== Pseudomonas aeruginosa PA14 proteome: GcL lactonase versus inactive lactonase ==

P. aeruginosa PA14 cultures were treated with GcL, a lactonase from Parageobacillus caldoxylosilyticus with broad acyl-homoserine lactone specificity that hydrolyses both 3-oxo-C12 HSL and C4 HSL. The comparison is with cultures given a catalytically inactive lactonase (SsoPox 5A8). Removing these signals interferes with the Las and Rhl quorum-sensing circuits that regulate virulence and biofilm.

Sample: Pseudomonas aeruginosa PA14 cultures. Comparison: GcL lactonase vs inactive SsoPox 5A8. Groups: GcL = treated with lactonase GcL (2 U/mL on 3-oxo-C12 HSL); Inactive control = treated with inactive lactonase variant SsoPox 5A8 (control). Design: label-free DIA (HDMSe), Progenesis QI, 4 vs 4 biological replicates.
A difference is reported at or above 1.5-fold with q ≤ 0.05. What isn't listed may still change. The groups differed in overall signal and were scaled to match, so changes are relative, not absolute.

Of 193 proteins compared, 23 were higher and 40 lower in “GcL” than in “Inactive control”.

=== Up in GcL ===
symbol,protein id,protein name,fold,consistent replicates
pqsE,A0A0H2Z6F6,Quinolone signal response protein,20×,4/4
PA14_63780,A0A0H2ZHY6,Uncharacterized protein,17×,4/4
rmlA,A0A0H2ZIM7,Glucose-1-phosphate thymidylyltransferase,7.2×,4/4
PA14_54180,A0A0H2Z6U8,TonB-dependent receptor,6.2×,4/4
PA14_29330,A0A0H2ZCD0,Uncharacterized protein,5.1×,4/4
oprG,A0A0H2ZFN3,Outer membrane protein OprG,4.6×,4/4
PA14_67840,A0A0H2ZIL7,Putative ABC-type amino acid transporter,3.7×,4/4
oadA,A0A0H2ZJA2,Putative transcarboxylase subunit,3.6×,4/4
rhlB,Q02S21,ATP-dependent RNA helicase RhlB,2.3×,4/4
phoB,A0A0H2ZJ61,Two-component response regulator PhoB,2.3×,4/4
ahpC,A0A0H2ZE94,Putative alkyl hydroperoxide reductase subunit,2.2×,4/4
PA14_11320,A0A0H2ZG04,DUF2796 domain-containing protein,2.2×,4/4
clpA,A0A0H2ZLE4,Putative ClpA/B protease ATP binding subunit,2×,4/4
oprH,A0A0H2Z863,PhoP/Q and low Mg2+ inducible outer membrane prote,1.9×,4/4
adhA,A0A0H2ZJM2,"Alcohol dehydrogenase, zinc-containing",1.9×,4/4
pstS,Q02DZ3,Phosphate-binding protein PstS,1.9×,4/4
ndk,Q02RW1,Nucleoside diphosphate kinase,1.8×,4/4
arcA,A0A0H2ZIP3,Arginine deiminase,1.8×,4/4
cheA,A0A0H2Z8U8,Putative two-component sensor,1.7×,4/4
PA14_56590,A0A0H2ZGK0,Putative universal stress protein,1.6×,4/4
PA14_57570,A0A0H2ZGP4,Ubiquinol-cytochrome c reductase iron-sulfur subunit,1.6×,4/4
arcC,A0A0H2ZIN7,Carbamate kinase,1.5×,4/4
uspA,A0A0H2Z9V8,Putative universal stress protein,1.5×,4/4

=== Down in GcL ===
symbol,accession,description,fold,consistent replicates
PA14_18850,A0A0H2ZE82,Putative lyase,45×,4/4
iscU,A0A0H2ZEZ6,Iron-sulfur cluster assembly scaffold protein IscU,42×,3/3
PA14_18820,A0A0H2ZEG1,Haem-oxygenase-associated N-terminal helices domain-containing protein,38×,4/4
phzB2,Q02L47,Phenazine biosynthesis protein PhzB 2,30×,4/4
PA14_48770,A0A0H2Z7X3,Putative transcriptional regulator,22×,4/4
PA14_18070,A0A0H2ZED1,Putative periplasmic metal-binding protein,14×,4/4
chiC,A0A0H2ZAZ1,Chitinase,13×,4/4
PA14_48590,A0A0H2Z7Y2,Methyltransferase domain-containing protein,12×,4/4
PA14_01490,A0A0H2ZK55,Putative hemolysin,11×,4/4
phzD1,A0A0H2ZF69,Phenazine biosynthesis protein PhzD,9.2×,4/4
PA14_13170,A0A0H2ZFK0,Probable metal transporting P-type ATPase,9.1×,4/4
PA14_26280,A0A0H2ZBP7,Putative chemotaxis transducer,8.1×,4/4
PA14_61190,A0A0H2ZHR0,Putative hemolysin activation/secretion protein,7.4×,4/4
phzM,A0A0H2ZG51,Probable phenazine-specific methyltransferase,7.4×,4/4
mexH,A0A0H2ZGA2,RND efflux membrane fusion protein,7.3×,4/4
phzE2,A0A0H2Z9Z1,Phenazine biosynthesis protein PhzE,6.6×,4/4
phzF1,A0A0H2ZGI5,Probable phenazine biosynthesis protein,6.3×,4/4
opmD,A0A0H2ZF64,Outer membrane protein,6×,4/4
mtnD,Q02KH4,Acireductone dioxygenase,5.1×,4/4
PA14_71150,A0A0H2ZJJ4,3-keto-5-aminohexanoate cleavage protein,4.5×,4/4
PA14_52060,A0A0H2Z7P7,Dehydrogenase,4.3×,4/4
PA14_18860,A0A0H2ZD84,Uncharacterized protein,4.3×,4/4
PA14_05510,Q02TY9,UPF0312 protein PA14_05510,4.2×,4/4
PA14_18810,A0A0H2ZEI2,Haem-oxygenase-associated N-terminal helices domain-containing protein,4.1×,4/4
PA14_64520,A0A0H2ZHY7,Putative bacterioferritin,3.7×,4/4
PA14_47550,A0A0H2Z792,Glutathione peroxidase,3×,4/4
mexG,A0A0H2ZGH2,Putative membrane protein,2.9×,4/4
purF,A0A0H2ZC62,Amidophosphoribosyltransferase,2.9×,4/4
ahcY,Q02TY0,Adenosylhomocysteinase,2.9×,4/4
PA14_56370,A0A0H2ZGH5,Putative amidase/protease,2.7×,4/4
ppk,A0A0H2ZJ53,Polyphosphate kinase,2.7×,4/4
dsbG,A0A0H2ZBN7,Thiol:disulfide interchange protein DsbG,2.6×,4/4
PA14_68070,A0A0H2ZIL8,"Putative ABC transporter, periplasmic amino acid-binding protein",2.6×,4/4
gcd,A0A0H2ZB70,Glucose dehydrogenase,2.4×,4/4
PA14_34840,A0A0H2ZB73,Putative non-ribosomal peptide synthetase,2.4×,4/4
hflK,A0A0H2ZI80,Protease subunit HflK,2.3×,4/4
metK,Q02TL9,S-adenosylmethionine synthase,2.1×,4/4
gltA,A0A0H2Z9C6,Citrate synthase,2.1×,4/4
ompP1,A0A0H2Z8F8,Putative outer membrane protein,2×,4/4
PA14_62230,A0A0H2ZGR2,Aminoglycoside phosphotransferase domain-containing protein,2×,4/4

Phenazine biosynthesis enzymes (PhzB2, PhzM, PhzD1, PhzE2, PhzF1) and the MexG, MexH and OpmD efflux components fall, as expected when quorum sensing is dampened. In contrast, the PQS-system effector PqsE rises about twentyfold. This shows that quenching with this enzyme does not uniformly suppress the pqs operon.